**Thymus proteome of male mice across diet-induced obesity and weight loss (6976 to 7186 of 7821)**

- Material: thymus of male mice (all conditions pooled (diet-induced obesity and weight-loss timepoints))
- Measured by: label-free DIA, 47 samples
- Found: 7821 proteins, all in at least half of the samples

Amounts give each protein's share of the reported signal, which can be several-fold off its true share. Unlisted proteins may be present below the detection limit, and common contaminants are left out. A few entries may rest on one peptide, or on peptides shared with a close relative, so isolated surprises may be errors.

gene	accession	description	share (ppm)	found in
Ric1	Q69ZJ7	Guanine nucleotide exchange factor subunit RIC1	3.8	47/47
Cbfa2t3	O54972	Protein CBFA2T3	3.8	47/47
Map7	O88735	Ensconsin	3.8	46/47
Usp12	Q9D9M2	Ubiquitin carboxyl-terminal hydrolase 12	3.8	47/47
Mlx	O08609	Max-like protein X	3.8	47/47
R3hcc1l	Q8BJM3	Coiled-coil domain-containing protein R3HCC1L	3.8	47/47
Katnb1	Q8BG40	Katanin p80 WD40 repeat-containing subunit B1	3.8	47/47
Dctd	Q8K2D6	Deoxycytidylate deaminase	3.8	32/47
Camp	P51437	Cathelicidin antimicrobial peptide	3.8	31/47
Col2a1	P28481	Collagen alpha-1(II) chain	3.8	47/47
Ppp2r3c	Q9JK24	Serine/threonine-protein phosphatase 2A regulatory subunit B'' subunit gamma	3.8	47/47
Map3k3	Q61084	Mitogen-activated protein kinase kinase kinase 3	3.8	47/47
Ndor1	A2AI05	NADPH-dependent diflavin oxidoreductase 1	3.8	47/47
Zswim8	Q3UHH1	Zinc finger SWIM domain-containing protein 8	3.8	47/47
Rnf121	Q8R1Z9	E3 ubiquitin ligase Rnf121	3.8	47/47
Acaa1b	Q8VCH0	3-ketoacyl-CoA thiolase B, peroxisomal	3.8	47/47
Klk1b9	P15949	Kallikrein 1-related peptidase b9	3.8	32/47
Txlng	Q8BHN1	Gamma-taxilin	3.7	46/47
Map3k5	O35099	Mitogen-activated protein kinase kinase kinase 5	3.7	47/47
Extl3	Q9WVL6	Exostosin-like 3	3.7	47/47
Ice2	Q3UZ18	Little elongation complex subunit 2	3.7	47/47
Deaf1	Q9Z1T5	Deformed epidermal autoregulatory factor 1 homolog	3.7	47/47
Tmem164	Q6PHN7	Transmembrane protein 164	3.7	47/47
Mapt	P10637	Microtubule-associated protein tau	3.7	39/47
Rptn	P97347	Repetin	3.7	46/47
Foxn3	Q499D0	Forkhead box protein N3	3.7	47/47
Rtn2	O70622	Reticulon-2	3.7	33/47
Rnf169	E9Q7F2	E3 ubiquitin-protein ligase RNF169	3.7	47/47
Sik3	Q6P4S6	Serine/threonine-protein kinase SIK3	3.7	47/47
Poglut2	Q9JHP7	Protein O-glucosyltransferase 2	3.7	47/47
Ark2n	Q8BH50	Protein ARK2N	3.7	47/47
Ect2	Q07139	Protein ECT2	3.7	47/47
Ercc5	P35689	DNA excision repair protein ERCC-5	3.7	47/47
Tmem176a	Q9DCS1	Transmembrane protein 176A	3.7	46/47
Thumpd2	Q9CZB3	U6 snRNA (guanine-N(2))-methyltransferase THUMPD2	3.7	41/47
Cep85	Q8BMK0	Centrosomal protein of 85 kDa	3.7	47/47
Npat	Q8BMA5	Protein NPAT	3.7	47/47
Naa38	Q9D2U5	N-alpha-acetyltransferase 38, NatC auxiliary subunit	3.7	40/47
Tmem175	Q9CXY1	Endosomal/lysosomal proton channel TMEM175	3.7	47/47
Retsat	Q64FW2	All-trans-retinol 13,14-reductase	3.6	43/47
Tmem260	Q8BMD6	Protein O-mannosyl-transferase TMEM260	3.6	47/47
Abca1	P41233	Phospholipid-transporting ATPase ABCA1	3.6	47/47
Clca3a1	Q9QX15	Calcium-activated chloride channel regulator 3A-1	3.6	47/47
Sh3pxd2b	A2AAY5	SH3 and PX domain-containing protein 2B	3.6	47/47
Med7	Q9CZB6	Mediator of RNA polymerase II transcription subunit 7	3.6	44/47
Mterf2	Q8BKY8	Transcription termination factor 2, mitochondrial	3.6	37/47
Iqcb1	Q8BP00	IQ calmodulin-binding motif-containing protein 1	3.6	47/47
Clec16a	Q80U30	Protein CLEC16A	3.6	45/47
Smpd1	Q04519	Sphingomyelin phosphodiesterase	3.6	31/47
Hjurp	Q6PG16	Holliday junction recognition protein	3.6	47/47
Ammecr1	Q9JHT5	Nuclear protein AMMECR1	3.6	34/47
Usf1	Q61069	Upstream stimulatory factor 1	3.6	35/47
Scarf2	P59222	Scavenger receptor class F member 2	3.6	42/47
Rgp1	Q8BHT7	RAB6A-GEF complex partner protein 2	3.6	39/47
Ccp110	Q7TSH4	Centriolar coiled-coil protein of 110 kDa	3.6	47/47
Rreb1	Q3UH06	Ras-responsive element-binding protein 1	3.6	47/47
Slamf6	Q9ET39	SLAM family member 6	3.6	47/47
Ppp2r5b	Q6PD28	Serine/threonine-protein phosphatase 2A 56 kDa regulatory subunit beta isoform	3.6	45/47
Sipa1l3	G3X9J0	Signal-induced proliferation-associated 1-like protein 3	3.6	47/47
Rgs12	Q8CGE9	Regulator of G-protein signaling 12	3.6	47/47
Nsun6	Q7TS68	tRNA (cytosine(72)-C(5))-methyltransferase NSUN6	3.6	47/47
Zwint	Q9CQU5	Outer kinetochore KNL1 complex subunit ZWINT	3.6	42/47
Tgfbrap1	Q3UR70	Transforming growth factor-beta receptor-associated protein 1	3.6	47/47
Mast3	Q3U214	Microtubule-associated serine/threonine-protein kinase 3	3.6	47/47
Trub1	Q8C0D0	Pseudouridylate synthase TRUB1	3.6	47/47
Sestd1	Q80UK0	SEC14 domain and spectrin repeat-containing protein 1	3.6	47/47
Lin54	Q571G4	Protein lin-54 homolog	3.6	47/47
Sdhaf1	Q3U276	Succinate dehydrogenase assembly factor 1, mitochondrial	3.6	47/47
Hps1	O08983	BLOC-3 complex member HPS1	3.6	47/47
Ocrl	Q6NVF0	Inositol polyphosphate 5-phosphatase OCRL	3.5	47/47
Igkv2-112	P01627	Immunoglobulin kappa variable 2-112	3.5	34/47
Mal2	Q8BI08	Protein MAL2	3.5	27/47
Kif20a	P97329	Kinesin-like protein KIF20A	3.5	47/47
Ccdc9	Q8VC31	Coiled-coil domain-containing protein 9	3.5	47/47
Pik3ap1	Q9EQ32	Phosphoinositide 3-kinase adapter protein 1	3.5	47/47
Epdr1	Q99M71	Mammalian ependymin-related protein 1	3.5	43/47
Akap10	O88845	A-kinase anchor protein 10, mitochondrial	3.5	47/47
Ttyh3	Q6P5F7	Protein tweety homolog 3	3.5	46/47
Jph2	Q9ET78	Junctophilin-2	3.5	36/47
Spi1	P17433	Transcription factor PU.1	3.5	47/47
Tstd3	Q9D0B5	Thiosulfate sulfurtransferase/rhodanese-like domain-containing protein 3	3.5	46/47
Ulk3	Q3U3Q1	Serine/threonine-protein kinase ULK3	3.5	47/47
Szt2	A2A9C3	KICSTOR complex protein SZT2	3.5	47/47
Cpap	Q569L8	Centrosomal P4.1-associated protein	3.5	47/47
Bloc1s6	Q9R0C0	Biogenesis of lysosome-related organelles complex 1 subunit 6	3.5	47/47
Wrn	O09053	Bifunctional 3'-5' exonuclease/ATP-dependent helicase WRN	3.5	47/47
Noa1	Q9JJG9	Nitric oxide-associated protein 1	3.5	47/47
Dpyd	Q8CHR6	Dihydropyrimidine dehydrogenase [NADP(+)]	3.5	47/47
Wdtc1	Q80ZK9	WD and tetratricopeptide repeats protein 1	3.5	47/47
Mllt3	A2AM29	Protein AF-9	3.5	47/47
Tgoln1	Q62313	Trans-Golgi network integral membrane protein 1	3.5	47/47
Padi4	Q9Z183	Protein-arginine deiminase type-4	3.5	47/47
Cbx6	Q9DBY5	Chromobox protein homolog 6	3.5	47/47
Trim14	Q8BVW3	Tripartite motif-containing protein 14	3.5	47/47
Tsr3	Q5HZH2	18S rRNA aminocarboxypropyltransferase	3.5	25/47
Zc3h8	Q9JJ48	Zinc finger CCCH domain-containing protein 8	3.5	43/47
Lgals7	O54974	Galectin-7	3.5	47/47
Bicra	F8VPZ9	BRD4-interacting chromatin-remodeling complex-associated protein	3.5	47/47
Rdh12	Q8BYK4	Retinol dehydrogenase 12	3.5	47/47
Gramd1a	Q8VEF1	Protein Aster-A	3.5	47/47
Klk1b26	P36369	Kallikrein 1-related peptidase b26	3.5	37/47
Ckap2	Q3V1H1	Cytoskeleton-associated protein 2	3.5	47/47
C1qtnf5	Q8K479	Complement C1q tumor necrosis factor-related protein 5	3.5	24/47
Armc5	Q5EBP3	Armadillo repeat-containing protein 5	3.5	47/47
Mast4	Q811L6	Microtubule-associated serine/threonine-protein kinase 4	3.5	47/47
Bank1	Q80VH0	B-cell scaffold protein with ankyrin repeats	3.5	47/47
Exd2	Q8VEG4	Exonuclease 3'-5' domain-containing protein 2	3.4	47/47
Ankrd52	Q8BTI7	Serine/threonine-protein phosphatase 6 regulatory ankyrin repeat subunit C	3.4	47/47
N4bp2l2	Q8JZS6	NEDD4-binding protein 2-like 2	3.4	47/47
Nfx1	B1AY10	Transcriptional repressor NF-X1	3.4	47/47
Mutyh	Q99P21	Adenine DNA glycosylase	3.4	43/47
Zfx	P17012	Zinc finger X-chromosomal protein	3.4	47/47
Rpp14	Q9CQH8	Ribonuclease P protein subunit p14	3.4	43/47
Rrad	O88667	GTP-binding protein RAD	3.4	42/47
Srek1ip1	Q4V9W2	Protein SREK1IP1	3.4	44/47
Fbxl6	Q9QXW0	F-box/LRR-repeat protein 6	3.4	47/47
Plxdc1	Q91ZV7	Plexin domain-containing protein 1	3.4	47/47
Bcl6	P41183	B-cell lymphoma 6 protein homolog	3.4	47/47
Nhsl3	A2A7S8	NHS-like protein 3	3.4	47/47
Clic3	Q9D7P7	Chloride intracellular channel protein 3	3.4	34/47
Trim35	Q8C006	E3 ubiquitin-protein ligase TRIM35	3.4	47/47
Mef2a	Q60929	Myocyte-specific enhancer factor 2A	3.4	35/47
Rab11a	P62492	Ras-related protein Rab-11A	3.4	47/47
Cpn1	Q9JJN5	Carboxypeptidase N catalytic chain	3.4	47/47
Ptrh1	Q8BW00	Probable peptidyl-tRNA hydrolase	3.4	47/47
Nckap5l	Q6GQX2	Nck-associated protein 5-like	3.4	45/47
Matk	P41242	Megakaryocyte-associated tyrosine-protein kinase	3.4	47/47
Fkbpl	O35450	FK506-binding protein-like	3.4	24/47
Golm1	Q91XA2	Golgi membrane protein 1	3.4	47/47
Mon1a	Q6PDG8	Vacuolar fusion protein MON1 homolog A	3.4	47/47
Plcl1	Q3USB7	Inactive phospholipase C-like protein 1	3.4	47/47
Rbm45	Q8BHN5	RNA-binding protein 45	3.4	47/47
Yipf6	Q8BR70	Protein YIPF6	3.4	47/47
Lpin2	Q99PI5	Phosphatidate phosphatase LPIN2	3.4	36/47
Mmp2	P33434	72 kDa type IV collagenase	3.3	47/47
C9orf72	Q6DFW0	Guanine nucleotide exchange factor C9orf72 homolog	3.3	47/47
Slc6a6	O35316	Sodium- and chloride-dependent taurine transporter	3.3	41/47
Ces2e	Q8BK48	Pyrethroid hydrolase Ces2e	3.3	47/47
Usp36	B1AQJ2	Ubiquitin carboxyl-terminal hydrolase 36	3.3	47/47
Caskin2	Q8VHK1	Caskin-2	3.3	47/47
Peds1	Q99LQ7	Plasmanylethanolamine desaturase 1	3.3	47/47
Nuf2	Q99P69	Kinetochore protein Nuf2	3.3	47/47
Atg2a	Q6P4T0	Autophagy-related protein 2 homolog A	3.3	47/47
Bsdc1	Q80Y55	BSD domain-containing protein 1	3.3	47/47
Rps6ka2	Q9WUT3	Ribosomal protein S6 kinase alpha-2	3.3	47/47
Ybx2	Q9Z2C8	Y-box-binding protein 2	3.3	47/47
Gp5	O08742	Platelet glycoprotein V	3.3	45/47
Unc45b	Q8CGY6	Protein unc-45 homolog B	3.3	45/47
Lmbrd1	Q8K0B2	Lysosomal cobalamin transport escort protein LMBD1	3.3	46/47
Sh3bp5l	Q99LH9	SH3 domain-binding protein 5-like	3.3	36/47
Sowahc	Q8C0J6	Ankyrin repeat domain-containing protein SOWAHC	3.3	47/47
Notch2	O35516	Neurogenic locus notch homolog protein 2	3.3	47/47
Prorp	Q8JZY4	Mitochondrial ribonuclease P catalytic subunit	3.3	35/47
Mybphl	Q5FW53	Myosin-binding protein H-like	3.3	35/47
Setx	A2AKX3	Probable helicase senataxin	3.3	47/47
Obi1	Q8K2Y0	ORC ubiquitin ligase 1	3.3	47/47
Arl15	Q8BGR6	ADP-ribosylation factor-like protein 15	3.3	47/47
Ttk	P35761	Dual specificity protein kinase TTK	3.3	47/47
Epc2	Q8C0I4	Enhancer of polycomb homolog 2	3.3	46/47
Nek3	Q9R0A5	Serine/threonine-protein kinase Nek3	3.3	41/47
Fastkd5	Q7TMV3	FAST kinase domain-containing protein 5, mitochondrial	3.3	47/47
Man2a2	Q8BRK9	Alpha-mannosidase 2x	3.3	47/47
Rgl2	Q61193	Ral guanine nucleotide dissociation stimulator-like 2	3.3	47/47
Rab11fip4	Q8BQP8	Rab11 family-interacting protein 4	3.3	32/47
Trdmt1	O55055	tRNA (cytosine(38)-C(5))-methyltransferase	3.3	47/47
Irs2	P81122	Insulin receptor substrate 2	3.2	47/47
Sirt3	Q8R104	NAD-dependent protein deacetylase sirtuin-3	3.2	47/47
Aldh1a3	Q9JHW9	Retinaldehyde dehydrogenase 3	3.2	47/47
Nbea	Q9EPN1	Neurobeachin	3.2	39/47
Cenpx	Q8C4X1	Centromere protein X	3.2	47/47
Znf629	Q6A085	Zinc finger protein 629	3.2	47/47
Smpdl3b	P58242	Acid sphingomyelinase-like phosphodiesterase 3b	3.2	47/47
Mcrip2	Q9CQB2	MAPK regulated corepressor interacting protein 2	3.2	42/47
Tnip1	Q9WUU8	TNFAIP3-interacting protein 1	3.2	47/47
Aff4	Q9ESC8	AF4/FMR2 family member 4	3.2	47/47
Plod1	Q9R0E2	Procollagen-lysine,2-oxoglutarate 5-dioxygenase 1	3.2	47/47
E4f1	Q8CCE9	Transcription factor E4F1	3.2	41/47
Mbl2	P41317	Mannose-binding protein C	3.2	42/47
Dcaf11	Q91VU6	DDB1- and CUL4-associated factor 11	3.2	47/47
Kank3	Q9Z1P7	KN motif and ankyrin repeat domain-containing protein 3	3.2	46/47
Cenpk	Q9ESN5	Centromere protein K	3.2	47/47
Q3TEI4	Q3TEI4	Uncharacterized protein C15orf39 homolog	3.2	46/47
Pigv	Q7TPN3	GPI alpha-1,6-mannosyltransferase 2	3.2	34/47
Cop1	Q9R1A8	E3 ubiquitin-protein ligase COP1	3.2	47/47
Eme1	Q8BJW7	Structure-specific endonuclease subunit EME1	3.2	44/47
Smug1	Q6P5C5	Single-strand selective monofunctional uracil DNA glycosylase	3.2	44/47
C2cd3	Q52KB6	C2 domain-containing protein 3	3.2	44/47
Sdhaf4	Q8BTE0	Succinate dehydrogenase assembly factor 4, mitochondrial	3.2	47/47
Samsn1	P57725	SAM domain-containing protein SAMSN-1	3.2	47/47
Rxra	P28700	Retinoic acid receptor RXR-alpha	3.2	41/47
Usp18	Q9WTV6	Ubl carboxyl-terminal hydrolase 18	3.2	47/47
Ofd1	Q80Z25	Centriole and centriolar satellite protein OFD1	3.2	47/47
Usb1	Q91W78	U6 snRNA phosphodiesterase 1	3.2	47/47
Cdc42ep1	Q91W92	Cdc42 effector protein 1	3.2	47/47
Rab3ip	Q68EF0	Rab-3A-interacting protein	3.2	47/47
Arhgap12	Q8C0D4	Rho GTPase-activating protein 12	3.2	47/47
Vhl	P40338	von Hippel-Lindau disease tumor suppressor	3.2	47/47
Abhd15	Q5F2F2	Protein ABHD15	3.2	47/47
Phyhd1	Q9DB26	Phytanoyl-CoA dioxygenase domain-containing protein 1	3.2	47/47
Elf4	Q9Z2U4	ETS-related transcription factor Elf-4	3.2	42/47
Pot1	Q91WC1	Protection of telomeres protein 1	3.2	47/47
Mterf4	Q8BVN4	Transcription termination factor 4, mitochondrial	3.2	44/47
Nrbp2	Q91V36	Nuclear receptor-binding protein 2	3.2	38/47
Pirb	P97484	Paired immunoglobulin-like receptor B	3.2	47/47
Haao	Q78JT3	3-hydroxyanthranilate 3,4-dioxygenase	3.2	24/47
Ninj1	O70131	Ninjurin-1	3.2	44/47
Maml1	Q6T264	Mastermind-like protein 1	3.2	46/47
Slc4a7	Q8BTY2	Sodium bicarbonate cotransporter 3	3.1	47/47
Gprasp1	Q5U4C1	G-protein coupled receptor-associated sorting protein 1	3.1	47/47
Ankzf1	Q80UU1	tRNA endonuclease ANKZF1	3.1	46/47
Abcc3	B2RX12	ATP-binding cassette sub-family C member 3	3.1	47/47